**RPS10 – S10_plectin domain-containing protein, Gallus gallus**

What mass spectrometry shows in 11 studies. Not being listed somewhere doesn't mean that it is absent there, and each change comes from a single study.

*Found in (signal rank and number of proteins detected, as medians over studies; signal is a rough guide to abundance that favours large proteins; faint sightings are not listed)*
- chondrogenic micromass culture — no. 100 of 5900 (1 study)
- midbrain — no. 120 of 5800 (1 study)
- embryonic fibroblasts — no. 94 of 2300 (1 study)
- brain — no. 230 of 6300 (1 study)
- liver — no. 220 of 5300 (1 study)
- DT40 cells — no. 280 of 5100 (2 studies, 220 to 340)
- bursa of Fabricius (Gallus gallus with Reticuloendotheliosis virus) — no. 420 of 5600 (1 study)
- skeletal muscle — no. 530 of 1000 (1 study)
- breast muscle — no. 800 of 1300 (1 study)

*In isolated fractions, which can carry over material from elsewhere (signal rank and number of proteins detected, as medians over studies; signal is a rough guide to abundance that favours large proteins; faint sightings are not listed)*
- DT40 cells, chromatin — no. 1600 of 5700 (1 study)

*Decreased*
- chondrogenic micromass cultures from chicken embryonic limb bud chondroprogenitor cells; day 15 vs day 1 of chondrogenic culture: 1.5× (n=3)
- chondrogenic micromass cultures from chicken embryonic limb bud chondroprogenitor cells; day 6 vs day 1 of chondrogenic culture: 3.7× (n=3)

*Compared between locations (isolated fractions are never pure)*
- Gallus gallus embryo cells; migrasomes (trypsin) vs cell body: 1.6× lower (n=2)